**Sus scrofa ELOVL6 Elongation of very long chain fatty acids protein 6**

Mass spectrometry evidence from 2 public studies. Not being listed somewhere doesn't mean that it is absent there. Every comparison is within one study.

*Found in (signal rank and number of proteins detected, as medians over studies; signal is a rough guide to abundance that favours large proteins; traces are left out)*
* breast | #1100 of 2200 (1 study)

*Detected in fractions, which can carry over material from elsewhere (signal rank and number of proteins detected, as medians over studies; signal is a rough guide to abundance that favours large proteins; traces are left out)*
* breast, decellularized extracellular matrix | #370 of 1300 (1 study)

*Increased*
* 240 days vs 60 days of age [backfat of Ningxiang barrow pigs]: 1.5× (n=3)